== Oryza sativa Os05g0108600 (Cysteine proteinase CP1) ==

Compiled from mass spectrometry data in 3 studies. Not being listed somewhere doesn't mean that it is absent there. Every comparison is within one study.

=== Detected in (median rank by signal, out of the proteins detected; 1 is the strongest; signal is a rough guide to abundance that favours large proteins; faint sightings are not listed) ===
  shoot  #1100 of 4300 (1 study)
  shoot (Oryza sativa with Rhizoctonia solani)  #1100 of 4300 (1 study)
  leaf  #3800 of 7700 (2 studies, 3400 to 4200)

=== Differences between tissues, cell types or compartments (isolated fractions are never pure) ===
  Oryza sativa | seed vs leaf | 16× lower (n=3)